AIM41 – Altered inheritance of mitochondria protein 41, Neurospora crassa

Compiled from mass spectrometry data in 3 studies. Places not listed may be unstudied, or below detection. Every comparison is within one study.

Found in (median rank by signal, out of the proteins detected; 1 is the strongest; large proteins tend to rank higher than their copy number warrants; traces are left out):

  conidia — #1400 of 3600 (1 study)
  cultured cells — #1400 of 3200 (2 studies, 1100 to 1600)
  mycelium — #1900 of 3600 (1 study)